Ankrd27 (Ankyrin repeat domain-containing protein 27), Mus musculus

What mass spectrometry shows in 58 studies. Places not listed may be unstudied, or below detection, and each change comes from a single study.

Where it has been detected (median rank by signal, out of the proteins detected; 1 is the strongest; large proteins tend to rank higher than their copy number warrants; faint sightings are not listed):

nucleus pulposus; no. 540 of 4300 (1 study)
B cells; no. 1100 of 7500 (1 study)
mini-oocytes; no. 1600 of 6000 (1 study)
spinal cord macrophages; no. 2400 of 8400 (1 study)
full-grown oocytes; no. 1600 of 3800 (2 studies, 1600 to 1700)
peritoneal mast cells; no. 1900 of 4700 (1 study)
bEnd.3 cells; no. 2500 of 5600 (1 study)
blood progenitor cells; no. 3200 of 8300 (1 study)
oocytes; no. 2200 of 3600 (3 studies, 1400 to 3200)
late 1-cell embryo; no. 2900 of 5200 (2 studies, 2800 to 3000)
E0771 cells; no. 3100 of 6000 (1 study)
MII oocytes; no. 3000 of 5200 (2 studies, 2900 to 3000)
late 2-cell embryo; no. 3000 of 5200 (2 studies, 2800 to 3100)
activated CD4+ T cells; no. 3100 of 4800 (1 study)
visceral adipose tissue; no. 3600 of 6400 (2 studies, 2300 to 4800)
retina; no. 4000 of 7700 (1 study)
bone marrow-derived macrophages; no. 4100 of 8000 (2 studies, 2900 to 5200)
ML-1 cells; no. 3900 of 7100 (1 study)
striatum; no. 4400 of 8800 (1 study)
primary neurons; no. 4500 of 9200 (1 study)
brain; no. 4700 of 9400 (3 studies, 1100 to 5900)
cerebral cortex; no. 4600 of 8600 (1 study)
round spermatids; no. 3600 of 5200 (1 study)
subcutaneous adipose tissue; no. 4800 of 8700 (1 study)
glomeruli; no. 5100 of 9700 (1 study)
Th2 cells; no. 4400 of 7200 (1 study)
CD8+ T cells; no. 4300 of 6800 (1 study)
T cells; no. 4500 of 7400 (1 study)
embryonic fibroblasts; no. 4500 of 7500 (4 studies, 4400 to 5800)
brown adipose tissue; no. 4200 of 6300 (2 studies, 3100 to 5200)
IMG microglial cells; no. 4800 of 8300 (1 study)
activated B cells; no. 4900 of 7800 (2 studies, 4600 to 5100)
CD4+ T cells; no. 4700 of 7100 (1 study)
liver; no. 5000 of 8000 (4 studies, 3500 to 6000)
lymph node T cells; no. 4800 of 7000 (1 study)
kidney; no. 6200 of 11000 (1 study)
lung; no. 5500 of 8000 (2 studies, 4400 to 6600)
colon; no. 6000 of 8800 (1 study)

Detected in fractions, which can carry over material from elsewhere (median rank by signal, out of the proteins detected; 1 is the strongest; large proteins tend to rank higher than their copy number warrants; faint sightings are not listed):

bone marrow, membranes; no. 2000 of 8500 (1 study)

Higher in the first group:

B cells purified from lymph nodes of adult C57BL/6 mice | anti-CD40 + IL-4 (40 h) vs naive | 2.2× (n=3)
B cells purified from lymph nodes of adult C57BL/6 mice | anti-IgM + anti-CD40 (40 h) vs naive | 2.9× (n=3)
B cells purified from lymph nodes of adult C57BL/6 mice | anti-IgM + anti-CD40 + IL-4 (40 h) vs naive | 2.8× (n=3)
B cells purified from lymph nodes of adult C57BL/6 mice | anti-IgM + IL-4 (40 h) vs naive | 2.3× (n=3)
primary CD4+ T cells from mice transduced with an empty vector | CD3/CD28 activation for 48 h vs non-stimulated, empty vector | 1.6× (n=4)
CD8+ T cells from wild-type mice | CD3/CD28 stimulation for 48 h vs not stimulated, Foxk1 knockout | 1.9× (n=4)
mouse embryonic stem cells (E14TG2a) differentiated towards epiblast-like cells | 72 h of epiblast-like cell induction vs untreated | 1.6× (n=4)
oocytes isolated from mouse ovaries | postnatal day 5 vs day 2 | 2.6× (n=6)

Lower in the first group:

splenic CD23+ B cells from mice, purified and stimulated in vitro | TLR9 ligand added vs none, in wild-type B cells stimulated with anti-IgM and anti-CD40 | 2.4× (n=4)
splenic CD23+ B cells from mice, purified and stimulated in vitro | TLR9 ligand added vs none, in Rock1 knockout B cells stimulated with anti-IgM and anti-CD40 | 2.6× (n=4)
blastocysts from C57BL/6J female x PWK/PhJ male mice, cultured in vitro from 8-cell embryos vs full-grown oocytes of C57BL/6J female mice | blastocyst vs full-grown oocyte | quantified only in Full-grown oocyte (n=2)
EpCAM+ colonic epithelial cells sorted from distal colon of C57BL/6 mice | wild-type C. rodentium-attached cells (6 dpi) vs uninfected | 1.3× (n=3)
EpCAM+ colonic epithelial cells sorted from distal colon of C57BL/6 mice | CRM12 C. rodentium-attached cells (6 dpi) vs uninfected | 1.4× (n=3)
medium conditioned for 24 h by gonadal white adipose tissue adipocytes from high-fat-diet-fed mice | medium from Atg7 knockout adipocytes vs medium from wild type adipocytes, both on high-fat diet | 2× (n=4)
mouse Hepa1-6 hepatoma cells | 6-AN/Cys@ZIF-8 (24 h) vs untreated | 1.9× (n=4)

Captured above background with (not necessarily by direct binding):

streptavidin pull-downs from prostate of mice | Avi-PLEKHS1 pull-down vs untagged control pull-down, Pten wild type | 2.1× (n=2)

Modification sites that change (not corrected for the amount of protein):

S634 phosphorylation (Q3UMR0): mouse Ba/F3 pro-B cells expressing JAK2 | ruxolitinib and EPO vs EPO alone, wild-type JAK2 | 1.7× lower (n=4)
S634 phosphorylation (Q3UMR0): mouse Ba/F3 pro-B cells expressing JAK2 V617F | Ybx1 shRNA knockdown vs non-targeting shRNA | 1.9× higher (n=4)
S634 phosphorylation (Q3UMR0): cortex of 4-6 week-old mice | TrkC D240A;D242A knock-in vs wild type | 1.6× lower (n=4)